== Xenopus tropicalis 60S ribosomal protein L27 (rpl27) ==

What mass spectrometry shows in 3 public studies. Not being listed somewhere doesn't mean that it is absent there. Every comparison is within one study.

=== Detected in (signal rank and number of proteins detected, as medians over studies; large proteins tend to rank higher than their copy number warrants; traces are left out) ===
* embryo  rank 420 of 1900 (1 study)
* toe tip  rank 520 of 2300 (1 study)
* back skin  rank 500 of 2100 (1 study)
* toe tip with claw  rank 680 of 2100 (1 study)

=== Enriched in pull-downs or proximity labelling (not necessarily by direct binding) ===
* anti-HA immunoprecipitates from stage 8 Xenopus tropicalis embryos; HA-E2f1 pull-down vs control pull-down: 2.4-fold (n=2)